== Amoxicillin versus vehicle: colonic luminal metabolites in C57BL/6 mice ==

C57BL/6 mice received amoxicillin, a beta-lactam antibiotic, or vehicle in their drinking water for 24 h. Colonic luminal contents were then profiled by untargeted reversed-phase LC-MS/MS in positive ion mode. Colonic contents are shaped largely by bacterial fermentation of material arriving from the cecum.

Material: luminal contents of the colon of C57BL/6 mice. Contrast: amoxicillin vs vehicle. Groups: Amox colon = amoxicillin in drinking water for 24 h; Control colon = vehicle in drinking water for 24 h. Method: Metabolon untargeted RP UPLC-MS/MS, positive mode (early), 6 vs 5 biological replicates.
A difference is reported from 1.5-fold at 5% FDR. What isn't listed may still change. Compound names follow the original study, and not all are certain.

Of 276 compounds compared, 76 were higher and 73 lower in “Amox colon” than in “Control colon”.

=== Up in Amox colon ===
compound,fold,q
Pro-Hyp-Pro,83x,0.0003
Creatinine,63x,2e-09
"N,N,N-Trimethyl-alanylproline betaine",51x,0.0001
"N2,N2-Dimethylguanosine",41x,0.0003
N-Acetylglucosaminylasparagine,38x,0.007
Urea,36x,0.002
1-Methyladenosine,30x,5e-05
"N1,N10-Dicoumaroylspermidine",25x,0.0004
"N,N-Dimethyl-Pro-Pro",18x,0.0002
Nicotianamine,15x,2e-05
Galactosylhydroxylysine,13x,0.0003
3-Methylcytidine,13x,0.0003
Asparagine,12x,0.0001
Hercynine (tentative),11x,0.02
gamma-Glutamylglycine,10x,0.002
Nicotinamide N-oxide,9.5x,0.006
Leucylhydroxyproline (tentative),8.9x,0.0005
gamma-Glutamylthreonine,8.9x,0.002
Nicotinamide,8.2x,0.0001
gamma-Glutamyl-epsilon-lysine,7.4x,0.003
N-Acetylproline,7.2x,0.001
Feruloylputrescine,7x,0.003
Cystine,7x,0.01
Asp-Asp,6.8x,0.001
Ascorbic acid,6.5x,0.003
Deoxymugineic acid,6.4x,0.0003
Betonicine,6.1x,0.0005
4-Guanidinobutanoic acid,6.1x,0.003
1-Ribosylimidazoleacetic acid (tentative),6.1x,0.006
Prolylglycine,5.8x,0.0004
Fructosyllysine,5.2x,0.007
gamma-Glutamylcitrulline (tentative),5.2x,0.02
N1-Methyl-2-pyridone-5-carboxamide,4.9x,0.02
N6-Carboxymethyllysine,4.9x,6e-05
Argininic acid (tentative),4.7x,0.0003
gamma-Glutamylglutamic acid,4.5x,0.05
2-Oxoarginine (tentative),4.3x,0.01
gamma-Glutamylglutamine,4.3x,0.01
Cysteinylglycine disulfide (tentative),4.2x,0.01
Butyrylputrescine or Isobutyrylputrescine,4.1x,0.0004
N6-Methyladenosine,4x,0.004
Cyclo(His-Pro),3.9x,0.0001
gamma-Glutamylserine,3.9x,0.003
3-Ureidopropionic acid,3.7x,0.001
Biotin,3.5x,0.0005
N-Acetylarginine,3.4x,0.002
7-Methylguanine,3.3x,0.05
Trigonelline,3.2x,0.009
Spermidine,3.2x,0.0002
Oxindolylalanine,3.1x,0.01
trans-4-Hydroxyproline,3.1x,0.02
Prolylproline,3.1x,0.002
CAR 6:0;DC,3.1x,0.006
N-Acetylneuraminic acid,3x,0.005
N-Acetylglucosamine or N-Acetylgalactosamine,3x,0.03
Cystathionine,3x,0.004
Methylphosphate,2.9x,0.001
Prolylalanine,2.9x,0.001
Uric acid,2.7x,0.02
Dihydrobiopterin,2.7x,0.01
Thiamine,2.6x,0.01
gamma-Glutamylisoleucine (tentative),2.6x,0.003
N-alpha-Acetylornithine,2.6x,0.01
"N6,N6,N6-Trimethyllysine",2.5x,0.0007
gamma-Glutamyltryptophan,2.5x,0.02
Stachydrine,2.3x,0.04
gamma-Glutamylalanine,2.3x,0.03
Proline,2.2x,0.01
N-Acetylagmatine,2.2x,0.02
CAR 6:0,2.1x,0.01
Threonine,1.9x,0.03
Cysteine,1.9x,0.02
Carboxyethyl-GABA,1.8x,0.02
Glycerophosphoinositol (tentative),1.8x,0.03
Cysteinylglycine,1.6x,0.01
ADMA or SDMA,1.5x,0.03

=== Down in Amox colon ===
name,fold,q
"2,8-Quinolinediol",270x,0.0004
5-Aminovaleric acid,28x,0.002
Dipicolinic acid,14x,0.002
N-Acetylglutamic acid,12x,0.01
Cytosine,11x,6e-05
Valylleucine,11x,0.0003
Alanylleucine,9.5x,0.0002
N-Acetylhistamine,8.5x,0.003
Pantetheine,8.5x,0.001
Nicotinic acid,8x,0.0008
N-Methylalanine,7.5x,0.0001
3-Hydroxyisovalerylcarnitine,7.5x,0.002
Taurine,7.3x,0.0003
Riboflavin,7.1x,0.003
Valylglutamine,7x,0.0003
Leucylglutamine (tentative),7x,0.0003
Alanyllysine,6.8x,0.0001
Deoxycarnitine,6.7x,0.0009
Pyridoxal,6.6x,0.002
2-Hydroxyquinoline,6.6x,0.003
Guanine,6.5x,0.01
N-Methylproline,6x,0.0004
Methionine sulfone,5.4x,0.0008
Hydroxymethylpyrimidine,4.9x,0.002
CAR 4:0,4.8x,0.02
Ergothioneine,4.2x,0.0008
Picolinic acid,4x,0.0003
Serotonin,4x,0.003
NAD+,4x,0.001
1-Methyl-5-imidazoleacetic acid,3.9x,0.006
Leucylglycine,3.8x,0.0009
Tyramine,3.8x,0.002
Threonylphenylalanine,3.7x,0.0009
Leucylalanine,3.5x,0.005
Glycerol 3-phosphate,3.5x,0.004
Glutaminylleucine,3.4x,0.008
Dimethylglycine,3.4x,0.0008
2-Hydroxyglutaric acid,3.3x,0.008
Pantothenic acid,3.2x,0.02
Tyrosine methyl ester,3.1x,0.008
Lys-Leu,3.1x,0.01
Deoxycytidine,3x,0.009
Ala-Leu-Ala,3x,0.01
N-Acetylcadaverine,3x,0.01
N-Acetylasparagine,2.9x,0.005
Glycerophosphoethanolamine,2.9x,0.002
Cytidine,2.9x,0.04
CAR 3:0,2.8x,0.02
CMP,2.8x,0.03
Glycylleucine,2.7x,0.002
Methionine sulfoxide,2.7x,0.0008
CAR 4:0;OH,2.7x,0.05
Lysylalanine,2.7x,0.003
Pyridoxamine,2.6x,0.001
Ectoine,2.4x,0.02
Nicotinamide riboside,2.4x,0.005
Alanylproline,2.2x,0.006
Methionine,2.2x,0.009
Glycerophosphoglycerol,2.2x,0.002
Tyrosine,2.1x,0.006
1-Methyl-4-imidazoleacetic acid,2x,0.004
N-Methyl-GABA,2x,0.01
Phenylalanine,1.9x,0.007
1-Methylhistamine,1.8x,0.03
Anthranilic acid,1.8x,0.03
Glycylisoleucine,1.8x,0.02
5-Methylcytosine,1.7x,0.03
Methylguanidine,1.7x,0.01
Leucine,1.7x,0.01
Diaminopimelic acid,1.7x,0.02
5-Methyl-2'-deoxycytidine,1.6x,0.04
alpha-Glutamylglutamic acid,1.6x,0.02
Tryptophan,1.5x,0.04

Undegraded dietary and host compounds, including Pro-Hyp-Pro, creatinine, N-acetylglucosaminylasparagine and several gamma-glutamyl peptides, increase. Microbial products fall, among them 2,8-quinolinediol, 5-aminovaleric acid and dipicolinic acid, together with riboflavin, pyridoxal and serotonin. Cage and treatment coincide in this design.